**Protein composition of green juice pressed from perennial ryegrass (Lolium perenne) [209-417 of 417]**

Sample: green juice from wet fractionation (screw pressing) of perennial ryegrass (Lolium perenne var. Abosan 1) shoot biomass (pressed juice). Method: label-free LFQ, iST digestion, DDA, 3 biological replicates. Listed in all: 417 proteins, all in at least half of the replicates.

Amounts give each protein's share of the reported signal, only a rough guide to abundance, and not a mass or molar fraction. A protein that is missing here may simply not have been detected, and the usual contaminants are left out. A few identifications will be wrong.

Id	Protein	Matched species	Abundance (%)	Found in
I1I9A3	L-ascorbate peroxidase	Brachypodium distachyon	0.037	3/3
I1HKX7	Uncharacterized protein	Brachypodium distachyon	0.037	3/3
LOC100828019	40S ribosomal protein S18	Brachypodium distachyon	0.037	2/3
LOC100838410	Small ribosomal subunit protein uS10 domain-containing protein	Brachypodium distachyon	0.037	3/3
LOC100845106	glutamate-1-semialdehyde 2,1-aminomutase	Brachypodium distachyon	0.037	3/3
A0A0Q3FDL3	Glucose-1-phosphate adenylyltransferase	Brachypodium distachyon	0.036	3/3
LOC100843308	Uncharacterized protein	Brachypodium distachyon	0.035	3/3
I1H4V9	40S ribosomal protein S6	Brachypodium distachyon	0.035	3/3
A0A2K2D022	Chloroplast inner envelope protein	Brachypodium distachyon	0.035	3/3
H6BDG0	Putative monodehydroascorbate reductase	Lolium perenne	0.035	3/3
BRADI_4g19470v3	Serine hydroxymethyltransferase	Brachypodium distachyon	0.035	3/3
I1IVG2	Cysteine synthase	Brachypodium distachyon	0.034	2/3
BRADI_2g59210v3	50S ribosomal protein L27, chloroplastic	Brachypodium distachyon	0.034	3/3
LOC100824144	GF14g protein	Brachypodium distachyon	0.034	3/3
BRADI_3g34077v3	Mitochondrial carnitine/acylcarnitine carrier-like protein	Brachypodium distachyon	0.033	3/3
LOC100831674	Large ribosomal subunit protein uL6 alpha-beta domain-containing protein	Brachypodium distachyon	0.033	3/3
I1HXN5	hydroxymethylbilane synthase	Brachypodium distachyon	0.033	3/3
LOC100845273	PsbP C-terminal domain-containing protein	Brachypodium distachyon	0.033	3/3
LOC100839796	ATP synthase F1 complex delta/epsilon subunit N-terminal domain-containing protein	Brachypodium distachyon	0.032	3/3
Q05G11	Fructan 6-fructosyltransferase	Lolium perenne	0.032	3/3
LOC100835590	Uncharacterized protein	Brachypodium distachyon	0.032	2/3
LOC100834653	Glutathione reductase	Brachypodium distachyon	0.032	3/3
LOC100835392	phosphoglycerate mutase (2,3-diphosphoglycerate-independent)	Brachypodium distachyon	0.032	3/3
I1IEU3	Mitochondrial phosphate transporter	Brachypodium distachyon	0.031	2/3
LOC100837928	non-reducing end alpha-L-arabinofuranosidase	Brachypodium distachyon	0.031	3/3
LOC100832294	coproporphyrinogen oxidase	Brachypodium distachyon	0.031	3/3
I1H9M9	Cell division cycle protein 48	Brachypodium distachyon	0.031	3/3
rps8	Small ribosomal subunit protein uS8c	Lolium perenne	0.031	3/3
I1HHK7	Ras-related protein Rab7	Brachypodium distachyon	0.031	3/3
LOC100845116	Large ribosomal subunit protein uL4 C-terminal domain-containing protein	Brachypodium distachyon	0.03	3/3
LOC100843490	Uncharacterized protein	Brachypodium distachyon	0.03	3/3
LOC100835059	PsbP C-terminal domain-containing protein	Brachypodium distachyon	0.03	3/3
LOC100822991	RuBisCO large subunit-binding protein subunit alpha, chloroplastic	Brachypodium distachyon	0.029	3/3
I1I9Q9	40S ribosomal protein S8	Brachypodium distachyon	0.029	3/3
LOC100829187	ATP citrate synthase	Brachypodium distachyon	0.029	3/3
I1HWC4	Catalase	Brachypodium distachyon	0.029	2/3
A0A0Q3JKL5	phosphoenolpyruvate carboxylase	Brachypodium distachyon	0.029	3/3
LOC100822310	S5 DRBM domain-containing protein	Brachypodium distachyon	0.028	3/3
I1IIB4	30S ribosomal protein S4, chloroplastic	Brachypodium distachyon	0.028	3/3
LOC100845528	Large ribosomal subunit protein uL4c	Brachypodium distachyon	0.028	3/3
H6BDN1	Putative 4-hydroxy-3-methylbut-2-enyl diphosphate reductase	Lolium perenne	0.028	2/3
LOC100838274	EF-hand domain-containing protein	Brachypodium distachyon	0.028	3/3
LOC100835973	V-type proton ATPase subunit a	Brachypodium distachyon	0.028	3/3
I1I9J3	Plectin/eS10 N-terminal domain-containing protein	Brachypodium distachyon	0.027	3/3
I1GMR9	Succinate dehydrogenase [ubiquinone] flavoprotein subunit, mitochondrial	Brachypodium distachyon	0.027	3/3
LOC100836426	UDP-arabinopyranose mutase	Brachypodium distachyon	0.027	3/3
I1J1I2	Ribosomal protein L30 ferredoxin-like fold domain-containing protein	Brachypodium distachyon	0.027	3/3
LOC100845975	Glutaredoxin-dependent peroxiredoxin	Brachypodium distachyon	0.027	3/3
cox1	Cytochrome c oxidase subunit 1	Lolium perenne	0.027	3/3
LOC100836182	6-phosphogluconate dehydrogenase, decarboxylating	Brachypodium distachyon	0.026	3/3
SHOOT1	Shoot1 protein	Brachypodium distachyon	0.026	3/3
BRADI_3g58780v3	Large ribosomal subunit protein uL29c	Brachypodium distachyon	0.026	3/3
I1I383	Thylakoid membrane protein slr0575	Brachypodium distachyon	0.026	3/3
LOC100845415	NmrA-like domain-containing protein	Brachypodium distachyon	0.026	3/3
LOC100840549	ribose-5-phosphate isomerase	Brachypodium distachyon	0.026	2/3
LOC100837463	fructokinase	Brachypodium distachyon	0.026	3/3
I1GXU5	Elongation factor 1-gamma 2	Brachypodium distachyon	0.026	3/3
I1H2L0	ADP-ribosylation factor	Brachypodium distachyon	0.026	3/3
LOC100823353	Histidine kinase/HSP90-like ATPase domain-containing protein	Brachypodium distachyon	0.026	3/3
VatpC	V-type proton ATPase subunit C	Brachypodium distachyon	0.025	3/3
LOC100827187	Glutamate decarboxylase	Brachypodium distachyon	0.025	2/3
LOC100840403	Uncharacterized protein	Brachypodium distachyon	0.025	3/3
LOC100836461	Elongation factor Ts, mitochondrial	Brachypodium distachyon	0.025	3/3
H6BDD2	Ferritin	Lolium perenne	0.025	2/3
LOC100830109	Dihydrolipoyl dehydrogenase	Brachypodium distachyon	0.025	3/3
LOC100844573	Dienelactone hydrolase domain-containing protein	Brachypodium distachyon	0.024	3/3
LOC100830971	Beta-galactosidase	Brachypodium distachyon	0.024	2/3
LOC100823611	S1 motif domain-containing protein	Brachypodium distachyon	0.024	3/3
LOC100826801	Mitochondrial outer membrane protein porin 5	Brachypodium distachyon	0.024	3/3
LOC100825736	Uncharacterized protein	Brachypodium distachyon	0.024	3/3
LOC100821409	NADPH-protochlorophyllide oxidoreductase	Brachypodium distachyon	0.023	2/3
I1ITB7	Carboxypeptidase	Brachypodium distachyon	0.023	3/3
BRADI_3g39750v3	Aminotransferase class V domain-containing protein	Brachypodium distachyon	0.023	3/3
LOC100834423	Enoyl reductase (ER) domain-containing protein	Brachypodium distachyon	0.023	3/3
LOC100841671	Clathrin heavy chain	Brachypodium distachyon	0.023	3/3
LOC100846768	Tubulin alpha chain	Brachypodium distachyon	0.023	3/3
LOC100832459	Thylakoid lumenal protein TL20.3, chloroplastic	Brachypodium distachyon	0.023	3/3
LOC100824992	NAD(P)-binding domain-containing protein	Brachypodium distachyon	0.022	3/3
rps7-A	Small ribosomal subunit protein uS7cz/uS7cy	Lolium perenne	0.022	3/3
LOC100837519	Large ribosomal subunit protein uL5c	Brachypodium distachyon	0.022	3/3
I1IS98	Proteasome subunit alpha type	Brachypodium distachyon	0.022	3/3
LOC100820868	Fibronectin type III-like domain-containing protein	Brachypodium distachyon	0.021	2/3
LOC100827390	Plastidal glycolate/glycerate translocator 1, chloroplastic	Brachypodium distachyon	0.021	2/3
LOC100835651	50S ribosomal protein L3, chloroplastic	Brachypodium distachyon	0.021	3/3
A0A0Q3I867	2-oxoglutarate dehydrogenase, mitochondrial	Brachypodium distachyon	0.021	3/3
LOC100843181	Proteasome subunit alpha type	Brachypodium distachyon	0.02	3/3
A0A2K2DEW1	Malic enzyme	Brachypodium distachyon	0.02	3/3
I1IKE1	Proteasome subunit alpha type	Brachypodium distachyon	0.02	3/3
LOC100823576	Cupin type-1 domain-containing protein	Brachypodium distachyon	0.02	3/3
LOC100833134	peptidylprolyl isomerase	Brachypodium distachyon	0.02	3/3
LOC100822460	GrpE protein homolog	Brachypodium distachyon	0.02	3/3
LOC100838248	Uncharacterized protein	Brachypodium distachyon	0.02	3/3
LOC100824548	Pyruvate kinase	Brachypodium distachyon	0.02	3/3
LOC100835132	Cytochrome b-c1 complex subunit Rieske, mitochondrial	Brachypodium distachyon	0.02	3/3
H6WQD0	2-oxoadipate dioxygenase/decarboxylase	Lolium perenne	0.02	3/3
LOC100830287	NADP-dependent oxidoreductase domain-containing protein	Brachypodium distachyon	0.02	3/3
LOC100824173	PDZ domain-containing protein	Brachypodium distachyon	0.02	3/3
LOC100834028	ATP synthase subunit gamma, mitochondrial	Brachypodium distachyon	0.02	3/3
LOC100826457	NAD(P)-binding domain-containing protein	Brachypodium distachyon	0.019	3/3
BRADI_1g54970v3	peptidylprolyl isomerase	Brachypodium distachyon	0.019	3/3
LOC100823884	Annexin	Brachypodium distachyon	0.019	2/3
LOC100844241	Xylose isomerase	Brachypodium distachyon	0.018	2/3
LOC100832096	Plastid lipid-associated protein/fibrillin conserved domain-containing protein	Brachypodium distachyon	0.018	3/3
LOC100841709	Thiamine thiazole synthase, chloroplastic	Brachypodium distachyon	0.018	2/3
I1IGE7	MPBQ/MBSQ family SAM-binding methyltransferase profile domain-containing protein	Brachypodium distachyon	0.018	3/3
LOC100835895	CBS domain-containing protein	Brachypodium distachyon	0.018	2/3
nad7	NAD(P)H dehydrogenase subunit H	Lolium perenne	0.018	3/3
I1I838	Histidine kinase/HSP90-like ATPase domain-containing protein	Brachypodium distachyon	0.018	3/3
LOC100824310	peptide-methionine (S)-S-oxide reductase	Brachypodium distachyon	0.018	2/3
I1HZ39	60S ribosomal protein L11	Brachypodium distachyon	0.018	3/3
PI-PLC2	Phosphoinositide phospholipase C	Brachypodium distachyon	0.017	2/3
LOC100820900	Uncharacterized protein	Brachypodium distachyon	0.017	3/3
LOC100838929	Adenosine kinase	Brachypodium distachyon	0.017	3/3
I1ID04	inorganic diphosphatase	Brachypodium distachyon	0.017	3/3
BRADI_4g25740v3	Translation elongation factor P/YeiP central domain-containing protein	Brachypodium distachyon	0.017	3/3
A0A0Q3HH24	Peptidase S9 prolyl oligopeptidase catalytic domain-containing protein	Brachypodium distachyon	0.017	3/3
ALDH7	aldehyde dehydrogenase (NAD(+))	Lolium perenne	0.017	3/3
LOC100836887	Isopropylmalate dehydrogenase-like domain-containing protein	Brachypodium distachyon	0.017	3/3
LOC100846545	Protein disulfide-isomerase	Brachypodium distachyon	0.017	2/3
LOC100826235	Phospholipase D	Brachypodium distachyon	0.016	3/3
I1GTZ4	Uncharacterized protein	Brachypodium distachyon	0.016	3/3
I1GNZ0	Actin	Brachypodium distachyon	0.016	3/3
BRADI_1g18320v3	PspA/IM30 family protein	Brachypodium distachyon	0.016	3/3
LOC100825917	Protein kinase domain-containing protein	Brachypodium distachyon	0.016	3/3
LOC100823060	Phosphotransferase	Brachypodium distachyon	0.016	3/3
LOC100835762	PH domain-containing protein	Brachypodium distachyon	0.016	3/3
LOC100829805	NADH-cytochrome b5 reductase	Brachypodium distachyon	0.016	3/3
LOC100827540	Proteasome subunit beta	Brachypodium distachyon	0.016	3/3
BRADI_2g20710v3	NAD(P)H dehydrogenase (quinone)	Brachypodium distachyon	0.015	3/3
rps2	Small ribosomal subunit protein uS2c	Lolium perenne	0.015	3/3
BRADI_5g22510v3	Lipocalin/cytosolic fatty-acid binding domain-containing protein	Brachypodium distachyon	0.015	2/3
BRADI_2g16160v3	Peptidase A1 domain-containing protein	Brachypodium distachyon	0.015	3/3
LOC100834839	Bacterial surface antigen (D15) domain-containing protein	Brachypodium distachyon	0.015	3/3
P5CR	Pyrroline-5-carboxylate reductase	Lolium perenne	0.015	3/3
LOC100838474	protein disulfide-isomerase	Brachypodium distachyon	0.015	3/3
I1IQ49	AAA+ ATPase domain-containing protein	Brachypodium distachyon	0.015	2/3
LOC104583534	60S acidic ribosomal protein P0	Brachypodium distachyon	0.015	2/3
LOC100822473	Uroporphyrinogen decarboxylase	Brachypodium distachyon	0.014	3/3
I1GNX4	Glutamate decarboxylase	Brachypodium distachyon	0.014	2/3
LOC100829435	20 kDa chaperonin, chloroplastic	Brachypodium distachyon	0.014	3/3
LOC100821047	glutathione transferase	Brachypodium distachyon	0.014	3/3
I1H2R2	Cytochrome b-c1 complex subunit 7	Brachypodium distachyon	0.014	2/3
LOC100842898	Aconitate hydratase	Brachypodium distachyon	0.014	2/3
LOC100821411	Citrate synthase	Brachypodium distachyon	0.014	3/3
LOC100841376	UDP-glucose 6-dehydrogenase	Brachypodium distachyon	0.014	3/3
LOC100821958	formate--tetrahydrofolate ligase	Brachypodium distachyon	0.014	2/3
I1H037	Sucrose synthase	Brachypodium distachyon	0.014	3/3
LOC100844077	dihydropyrimidine dehydrogenase (NADP(+))	Brachypodium distachyon	0.013	3/3
LOC100838681	PDZ domain-containing protein	Brachypodium distachyon	0.013	3/3
A0A0Q3HC43	Malate dehydrogenase	Brachypodium distachyon	0.013	3/3
LOC100840235	EF-hand domain-containing protein	Brachypodium distachyon	0.013	3/3
A0A0Q3S8C0	Glucose-6-phosphate 1-dehydrogenase	Brachypodium distachyon	0.013	2/3
I1HG62	GTP-binding nuclear protein	Brachypodium distachyon	0.013	2/3
I1H2X6	methylmalonate-semialdehyde dehydrogenase (CoA acylating)	Brachypodium distachyon	0.013	3/3
BRADI_1g27450v3	Asparagine--tRNA ligase	Brachypodium distachyon	0.013	2/3
I1HAH1	Protein-ribulosamine 3-kinase, chloroplastic	Brachypodium distachyon	0.013	3/3
LOC100837273	Alanine--tRNA ligase	Brachypodium distachyon	0.013	3/3
LOC100828035	Glucose-6-phosphate isomerase	Brachypodium distachyon	0.013	3/3
I1I0K6	Succinate dehydrogenase [ubiquinone] iron-sulfur subunit, mitochondrial	Brachypodium distachyon	0.012	3/3
I1GSD1	LL-diaminopimelate aminotransferase	Brachypodium distachyon	0.012	2/3
LOC100845336	phosphoenolpyruvate carboxylase	Brachypodium distachyon	0.012	3/3
LOC100832580	CSC1-like protein ERD4	Brachypodium distachyon	0.012	3/3
LOC100836558	CobW C-terminal domain-containing protein	Brachypodium distachyon	0.012	3/3
I1I5B9	Serine carboxypeptidase S28 family protein	Brachypodium distachyon	0.012	3/3
LOC100827201	Polyadenylate-binding protein	Brachypodium distachyon	0.011	3/3
GCS	glutamate--cysteine ligase	Lolium perenne	0.011	2/3
BRADI_5g01950v3	sulfate adenylyltransferase	Brachypodium distachyon	0.011	3/3
A0A0Q3MHM8	magnesium-protoporphyrin IX monomethyl ester (oxidative) cyclase	Brachypodium distachyon	0.011	2/3
LOC100846146	GF14f protein	Brachypodium distachyon	0.011	3/3
LOC100825138	Adenylosuccinate lyase	Brachypodium distachyon	0.011	2/3
LOC100841794	Annexin	Brachypodium distachyon	0.011	3/3
GF14b	GF14b protein	Brachypodium distachyon	0.01	2/3
LOC100823441	RNA helicase	Brachypodium distachyon	0.01	3/3
LOC100843578	oligopeptidase A	Brachypodium distachyon	0.01	3/3
A0A2K2D841	Protein translocase subunit SecA	Brachypodium distachyon	0.01	3/3
LOC100839510	Peptidase A1 domain-containing protein	Brachypodium distachyon	0.0099	3/3
LOC100822860	Rhodanese domain-containing protein	Brachypodium distachyon	0.0097	3/3
LOC100821920	NAC-A/B domain-containing protein	Brachypodium distachyon	0.0097	2/3
LOC100832830	VOC domain-containing protein	Brachypodium distachyon	0.0096	3/3
LOC100824909	Aspartate aminotransferase	Brachypodium distachyon	0.0096	3/3
BRADI_1g54390v3	Zeta-carotene desaturase	Brachypodium distachyon	0.0092	3/3
rps3	Small ribosomal subunit protein uS3c	Lolium perenne	0.009	3/3
LOC100844331	NADH dehydrogenase [ubiquinone] iron-sulfur protein 1, mitochondrial	Brachypodium distachyon	0.0089	3/3
LOC100841470	Eukaryotic translation initiation factor 3 subunit I	Brachypodium distachyon	0.0088	3/3
LOC100830659	ABC transporter domain-containing protein	Brachypodium distachyon	0.0088	2/3
I1GY46	Aspartate aminotransferase	Brachypodium distachyon	0.0085	2/3
CAD2	cinnamyl-alcohol dehydrogenase	Lolium perenne	0.0084	2/3
LOC100826721	AB hydrolase-1 domain-containing protein	Brachypodium distachyon	0.0083	2/3
LOC100828234	Sucrose-phosphate synthase	Brachypodium distachyon	0.0082	2/3
I1I2S6	Translation initiation factor IF- 2 domain-containing protein	Brachypodium distachyon	0.0081	3/3
LOC100839499	Protein kinase domain-containing protein	Brachypodium distachyon	0.0079	2/3
LOC100825019	alanine transaminase	Brachypodium distachyon	0.0079	2/3
LOC100835884	Protein kinase domain-containing protein	Brachypodium distachyon	0.0079	2/3
LOC100837709	26S proteasome non-ATPase regulatory subunit 2 homolog	Brachypodium distachyon	0.0077	3/3
LOC100823058	Major facilitator superfamily (MFS) profile domain-containing protein	Brachypodium distachyon	0.0076	3/3
I1HH58	Aldehyde dehydrogenase domain-containing protein	Brachypodium distachyon	0.0076	3/3
LOC100832979	NAD(P)H dehydrogenase (quinone)	Brachypodium distachyon	0.0075	2/3
LOC100829053	6,7-dimethyl-8-ribityllumazine synthase	Brachypodium distachyon	0.0075	2/3
BRADI_2g05970v3	Uncharacterized protein	Brachypodium distachyon	0.0073	2/3
LOC100826095	Starch synthase, chloroplastic/amyloplastic	Brachypodium distachyon	0.0073	2/3
BRADI_1g05743v3	Endopeptidase Clp	Brachypodium distachyon	0.0072	2/3
LOC100844645	Glutathione hydrolase	Brachypodium distachyon	0.007	3/3
I1IGI1	argininosuccinate synthase	Brachypodium distachyon	0.0064	2/3
LOC100846627	Nascent polypeptide-associated complex subunit beta	Brachypodium distachyon	0.0063	2/3
LOC100831133	hydroperoxide dehydratase	Brachypodium distachyon	0.0063	3/3
I1HLG1	CBM20 domain-containing protein	Brachypodium distachyon	0.0056	2/3
H6BDI0	Zeaxanthin epoxidase	Lolium perenne	0.0046	2/3
I1ILG4	Alpha-mannosidase	Brachypodium distachyon	0.0043	2/3
A0A0Q3EC44	68 kDa protein HP68	Brachypodium distachyon	0.0038	2/3